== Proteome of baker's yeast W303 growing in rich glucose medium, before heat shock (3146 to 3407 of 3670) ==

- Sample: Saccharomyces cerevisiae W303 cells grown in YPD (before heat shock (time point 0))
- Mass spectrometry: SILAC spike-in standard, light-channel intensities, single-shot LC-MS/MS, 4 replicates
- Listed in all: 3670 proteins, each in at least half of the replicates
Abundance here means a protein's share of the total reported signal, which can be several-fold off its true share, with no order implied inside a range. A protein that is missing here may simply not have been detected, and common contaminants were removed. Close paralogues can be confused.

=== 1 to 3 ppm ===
- Glucan endo-1,3-beta-D-glucosidase 2 (ACF2)
- Proteasome assembly chaperone 2 (ADD66)
- Altered inheritance of mitochondria protein 11 (AIM11)
- Protein AIM7 (AIM7)
- Protein AIR1 (AIR1)
- Dolichyl pyrophosphate Glc1Man9GlcNAc2 alpha-1,3-glucosyltransferase (ALG8)
- Arrestin-related trafficking adapter 6 (ALY1)
- Actin-related protein 2/3 complex subunit 4 (ARC19)
- Amino-acid acetyltransferase, mitochondrial (ARG2)
- Probable ERAD-associated E3 ubiquitin-protein ligase ASI1 (ASI3)
- DASH complex subunit ASK1 (ASK1)
- Autophagy-related protein 11 (ATG11)
- ATP synthase subunit delta, mitochondrial (ATP16)
- ATPase synthesis protein 25, mitochondrial (ATP25)
- Aminotriazole resistance protein (ATR1)
- Protein BCH2 (BCH2)
- Mitochondrial chaperone BCS1 (BCS1)
- Protein transport protein BET1 (BET1)
- Nucleus export protein BRL1 (BRL1)
- Condensin complex subunit 2 (BRN1)
- Putative pyridoxal kinase BUD16 (BUD16)
- CCR4-NOT transcriptional complex subunit CAF120 (CAF120)
- Protein CAF130 (CAF130)
- Cytosolic Fe-S cluster assembly factor CFD1 (CFD1)
- COX assembly mitochondrial protein 2 (CMC2)
- Homeostatic regulator of DAG (CRM2)
- Pre-mRNA-splicing factor CWC24 (CWC24)
- Pre-mRNA-splicing factor CWC25 (CWC25)
- Protein CWH43 (CWH43)
- Cytochrome c mitochondrial import factor CYC2 (CYC2)
- Holocytochrome-c1 synthase (CYT2)
- Ureidoglycolate lyase (DAL3)
- Malate synthase 2 (DAL7)
- DER1-like family member protein 1 (DFM1)
- Spliceosomal protein DIB1 (DIB1)
- Dol-P-Glc:Glc(2)Man(9)GlcNAc(2)-PP-Dol alpha-1,2-glucosyltransferase (DIE2)
- Probable phospholipid-transporting ATPase DNF3 (DNF3)
- DNA polymerase epsilon subunit B (DPB2)
- 3,2-trans-enoyl-CoA isomerase (ECI1)
- Protein ECM25 (ECM25)
- Probable oxidoreductase ENV9 (ENV9)
- N-glycosylation protein EOS1 (EOS1)
- Protein ERP2 (ERP2)
- Histone acetyltransferase ESA1 (ESA1)
- RING finger protein ETP1 (ETP1)
- Glucan 1,3-beta-glucosidase 2 (EXG2)
- 1-phosphatidylinositol 3-phosphate 5-kinase FAB1 (FAB1)
- Factor arrest protein 10 (FAR10)
- Low-affinity Fe(2+) transport protein (FET4)
- Silencing boundary-establishment protein FUB1 (FUB1)
- ARF guanine-nucleotide exchange factor 1 (GEA1)
- Mitochondrial Rho GTPase 1 (GEM1)
- Genetic interactor of prohibitins 3, mitochondrial (GEP3)
- GLC7-interacting protein 4 (GIP4)
- Protein transport protein GOT1 (GOT1)
- Guanine nucleotide-binding protein subunit beta 1 (GPB1)
- Guanine nucleotide-binding protein subunit beta 2 (GPB2)
- GPI ethanolamine phosphate transferase 3 (GPI13)
- Halotolerance protein 9 (HAL9)
- Putative nitroreductase HBN1 (HBN1)
- Mitochondrial glycine transporter (HEM25)
- Protein HOS4 (HOS4)
- F-box protein HRT3 (HRT3)
- SVP1-like protein 2 (HSV2)
- Low-affinity glucose transporter HXT4 (HXT4)
- Protein HYM1 (HYM1)
- Protein ICE2 (ICE2)
- Ino eighty subunit 4 (IES4)
- Iron-sulfur assembly protein 2 (ISA2)
- J-type co-chaperone JAC1, mitochondrial (JAC1)
- Uncharacterized protein JIP4 (JIP4)
- K(+)/H(+) antiporter 1 (KHA1)
- Serine/threonine-protein kinase KIC1 (KIC1)
- Kinesin-like protein KIP1 (KIP1)
- Serine/threonine-protein kinase KSP1 (KSP1)
- Clathrin adapter accessory protein LAA2 (LAA2)
- Membrane-anchored lipid-binding protein LAM1 (LAM1)
- GPI ethanolamine phosphate transferase 2 (LAS21)
- DNA damage checkpoint protein LCD1 (LCD1)
- Lipid phosphate phosphatase 1 (LPP1)
- Rho-GTPase-activating protein LRG1 (LRG1)
- Protein MAK32 (MAK32)
- Mitochondrial distribution and morphology protein 36 (MDM36)
- Negative regulator of sporulation MDS3 (MDS3)
- Mediator of RNA polymerase II transcription subunit 7 (MED7)
- Phosphoadenosine phosphosulfate reductase (MET16)
- Siroheme biosynthesis protein MET8 (MET8)
- Mitochondrial F-box protein MFB1 (MFB1)
- Inner kinetochore subunit MHF2 (MHF2)
- Probable lipase MIL1 (MIL1)
- DNA mismatch repair protein MLH1 (MLH1)
- Maintenance of mitochondrial morphology protein 1 (MMM1)
- S-methylmethionine permease 1 (MMP1)
- 2-hydroxy-palmitic acid dioxygenase MPO1 (MPO1)
- Spindle pole body assembly component MPS3 (MPS3)
- Double-strand break repair protein MRE11 (MRE11)
- Large ribosomal subunit protein bL31m (MRPL36)
- MIOREX complex component 6 (MRX6)
- Tyrosine--tRNA ligase, mitochondrial (MSY1)
- GTPase MTG2, mitochondrial (MTG2)
- High-affinity methionine permease (MUP1)
- Probable 26S proteasome regulatory subunit p27 (NAS2)
- SAGA complex subunit NGG1 (NGG1)
- Deaminated glutathione amidase (NIT2)
- Inner kinetochore subunit NKP1 (NKP1)
- Nitrogen permease regulator 3 (NPR3)
- Non-structural maintenance of chromosome element 3 (NSE3)
- Protein NSG2 (NSG2)
- Nucleoporin NUP42 (NUP42)
- Oleate-activated transcription factor 1 (OAF1)
- Oxidant-induced cell-cycle arrest protein 5 (OCA5)
- Mitochondrial outer membrane protein OM14 (OM14)
- Origin recognition complex subunit 1 (ORC1)
- Origin recognition complex subunit 2 (ORC2)
- PHO85 cyclin-6 (PCL6)
- 3',5'-cyclic-nucleotide phosphodiesterase 1 (PDE1)
- Protein PET100, mitochondrial (PET100)
- Peroxisomal membrane protein PEX15 (PEX15)
- Peroxisomal ATPase PEX6 (PEX6)
- Inorganic phosphate transporter PHO87 (PHO87)
- Serine/threonine-protein kinase PKH3 (PKH3)
- [Pyruvate dehydrogenase (acetyl-transferring)] kinase 2, mitochondrial (PKP2)
- Dolichyl-phosphate-mannose--protein mannosyltransferase 6 (PMT6)
- Nicotinamide mononucleotide adenylyltransferase (POF1)
- DNA polymerase delta small subunit (POL31)
- 3-ketoacyl-CoA thiolase, peroxisomal (POT1)
- Acyl-coenzyme A oxidase (POX1)
- Dual specificity protein phosphatase PPS1 (PPS1)
- Actin-regulating kinase PRK1 (PRK1)
- Pheromone-regulated membrane protein 4 (PRM4)
- Pre-mRNA-splicing ATP-dependent RNA helicase PRP28 (PRP28)
- U4/U6 small nuclear ribonucleoprotein PRP4 (PRP4)
- U1 small nuclear ribonucleoprotein component PRP42 (PRP42)
- DNA replication complex GINS protein PSF3 (PSF3)
- Probable phosphatase PSR2 (PSR2)
- Tyrosine-protein phosphatase 3 (PTP3)
- Postreplication repair E3 ubiquitin-protein ligase RAD18 (RAD18)
- DNA repair protein RAD51 (RAD51)
- Serine/threonine-protein kinase RAD53 (RAD53)
- Repression factor of MSEs protein 1 (RFM1)
- Regulator of the glycerol channel 1 (RGC1)
- GTP-binding protein RHO2 (RHO2)
- Guanine nucleotide exchange factor subunit RIC1 (RIC1)
- Protein arginine N-methyltransferase 2 (RMT2)
- Ribonuclease T2-like (RNY1)
- RHO1 GDP-GTP exchange protein 2 (ROM2)
- DNA damage-responsive transcriptional repressor RPH1 (RPH1)
- Large ribosomal subunit protein eL29 (RPL29)
- Small ribosomal subunit protein uS2B (RPS0B)
- Retrograde regulation protein 3 (RTG3)
- Pre-mRNA-splicing factor SAD1 (SAD1)
- Protein SAN1 (SAN1)
- Something about silencing protein 5 (SAS5)
- Steryl acetyl hydrolase 1 (SAY1)
- Eisosome protein SEG2 (SEG2)
- 26S proteasome complex subunit SEM1 (SEM1)
- Protein SFK1 (SFK1)
- SAGA complex subunit SGF29 (SGF29)
- Sensitive to high expression protein 9, mitochondrial (SHE9)
- SNF1 protein kinase subunit beta-2 (SIP2)
- Inositol diphosphatase SIW14 (SIW14)
- Uncharacterized transporter SLY41 (SLY41)
- Small nuclear ribonucleoprotein F (SMX3)
- Transcription regulatory protein SNF12 (SNF12)
- Transcription regulatory protein SNF6 (SNF6)
- Spindle pole component 29 (SPC29)
- Pre-mRNA-splicing factor SPP381 (SPP381)
- Ribosome biogenesis protein SSF2 (SSF2)
- RNA polymerase II subunit A C-terminal domain phosphatase SSU72 (SSU72)
- SPS-sensor serine protease component SSY5 (SSY5)
- Alpha-factor-transporting ATPase (STE6)
- Zinc finger protein STP3 (STP3)
- SWR1-complex protein 7 (SWC7)
- Transcriptional factor SWI5 (SWI5)
- Helicase SWR1 (SWR1)
- Transcription initiation factor IIE subunit alpha (TFA1)
- General transcription and DNA repair factor IIH subunit TFB4 (TFB4)
- Triacylglycerol lipase 4 (TGL4)
- tRNA(His) guanylyltransferase (THG1)
- Protein TMA23 (TMA23)
- Topoisomerase 1-associated factor 1 (TOF1)
- Putative zinc metalloprotease TRE2 (TRE2)
- tRNA wybutosine-synthesizing protein 2 (TRM12)
- Tubulin gamma chain (TUB4)
- Transposon Ty1-PR1 Gag-Pol polyprotein (TY1B-PR1)
- Adenylyltransferase and sulfurtransferase UBA4 (UBA4)
- Ubiquitin carboxyl-terminal hydrolase 16 (UBP16)
- UBX domain-containing protein 3 (UBX3)
- Succinate-semialdehyde dehydrogenase [NADP(+)] (UGA2)
- Transcriptional activator protein UGA3 (UGA3)
- ULP1-interacting protein 3 (UIP3)
- Ubiquitin-like-specific protease 1 (ULP1)
- U6 snRNA phosphodiesterase 1 (USB1)
- Vacuolar morphogenesis protein 6 (VAM6)
- Mannan polymerase I complex VAN1 subunit (VAN1)
- Phosphopantothenoylcysteine decarboxylase subunit VHS3 (VHS3)
- Vitamin H transporter (VHT1)
- Low affinity vacuolar monovalent cation/H(+) antiporter (VNX1)
- Vacuolar protein sorting-associated protein 52 (VPS52)
- Vacuolar protein-sorting-associated protein 60 (VPS60)
- Vacuolar protein sorting-associated protein 75 (VPS75)
- RNA-binding protein VTS1 (VTS1)
- Weak acid resistance protein 1 (WAR1)
- AP-1-like transcription factor YAP1 (YAP1)
- Condensin complex subunit 3 (YCG1)
- CDC25-like phosphatase YCH1 (YCH1)
- SERF-like protein YDL085C-A (YDL085C-A)
- Large ribosomal subunit protein bL34m (YDR115W)
- Uncharacterized protein YDR239C (YDR239C)
- Sterol esterase 1 (YEH1)
- 4-hydroxy-4-methyl-2-oxoglutarate aldolase (YER010C)
- Uncharacterized protein YER152C (YER152C)
- GTP:AMP phosphotransferase, mitochondrial (YER170W)
- U1 small nuclear ribonucleoprotein C (YHC1)
- Uncharacterized protein YJL016W (YJL016W)
- ATP-dependent DNA helicase II subunit 1 (YKU70)
- FAS1 domain-containing protein YLR001C (YLR001C)
- Uncharacterized protein YLR149C (YLR149C)
- Uncharacterized transcriptional regulatory protein YLR278C (YLR278C)
- Putative cystathionine gamma-synthase YML082W (YML082W)
- Uncharacterized membrane protein YNL320W (YNL320W)
- Putative 2-hydroxyacid dehydrogenase YPL113C (YPL113C)
- mRNA 3'-end-processing protein YTH1 (YTH1)

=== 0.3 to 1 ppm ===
- Acireductone dioxygenase (ADI1)
- Mitochondrial aspartate-glutamate transporter AGC1 (AGC1)
- Anaphase-promoting complex subunit 4 (APC4)
- Putative protease AXL1 (AXL1)
- Cytochrome c oxidase assembly protein COX11, mitochondrial (COX11)
- Lipid-anchored plasma membrane protein CPP1 (CPP1)
- Peptidyl-prolyl cis-trans isomerase CPR4 (CPR4)
- Sporulation-specific chitinase 2 (CTS2)
- Probable glutamine amidotransferase DUG3 (DUG3)
- Protein ECM30 (ECM30)
- Transmembrane 9 superfamily member 1 (EMP70)
- Epsin-4 (ENT4)
- Serine/threonine-protein kinase ENV7 (ENV7)
- Protein HIR1 (HIR1)
- Protein-toxin resistance protein KTD1 (KTD1)
- Protein LAS1 (LAS1)
- Mitochondrial metal transporter 2 (MMT2)
- Signaling mucin MSB2 (MSB2)
- U1 small nuclear ribonucleoprotein A (MUD1)
- Protein N-terminal and lysine N-methyltransferase EFM7 (NNT1)
- Protein PBN1 (PBN1)
- Protein PET117, mitochondrial (PET117)
- Protein PET54 (PET54)
- Peroxisomal membrane protein PEX27 (PEX27)
- Peroxisomal targeting signal 2 receptor (PEX7)
- Pre-mRNA-processing factor 31 (PRP31)
- Serine/threonine-protein kinase PTK1/STK1 (PTK1)
- mRNA-binding protein PUF2 (PUF2)
- Bud site selection protein RAX1 (RAX1)
- 2,5-diamino-6-ribosylamino-4(3H)-pyrimidinone 5'-phosphate reductase (RIB7)
- Meiotic activator RIM4 (RIM4)
- RNA polymerase II assembly factor RTP1 (RTP1)
- SCOCO-like protein 1 (SLO1)
- Spindle pole body component SPC98 (SPC98)
- SAGA complex subunit SPT20 (SPT20)
- Transcription factor tau 131 kDa subunit (TFC4)
- Uncharacterized protein YEL137C (YER137C)
- Uncharacterized globin-like protein YNL234W (YNL234W)
- V-type proton ATPase subunit f (YPR170W-B/YPR169W-A)